Arabidopsis thaliana MCD7.8 (Pyruvate kinase) [Q9FM97]

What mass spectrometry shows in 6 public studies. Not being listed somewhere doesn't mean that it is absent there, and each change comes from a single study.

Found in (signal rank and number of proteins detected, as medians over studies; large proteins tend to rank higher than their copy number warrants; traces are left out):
mature pollen [rank 1300 of 3700 (1 study)]
seed [rank 2400 of 7800 (1 study)]
whole plant [rank 3400 of 10000 (1 study)]

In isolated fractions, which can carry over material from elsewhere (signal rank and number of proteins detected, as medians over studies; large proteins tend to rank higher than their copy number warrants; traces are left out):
cell suspension culture, soluble fraction [rank 190 of 6000 (1 study)]

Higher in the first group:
rosette leaves of hydroponically grown Arabidopsis thaliana Col-0 plants | iron deficiency vs control | 2.9x (n=4)
rosette leaves of hydroponically grown Arabidopsis thaliana Col-0 plants | simultaneous copper and iron deficiency vs control | 2.6x (n=4)
whole Arabidopsis thaliana plants | var1-1 mutant vs wild type, under cold stress at 12 °C | 1.7x (n=3)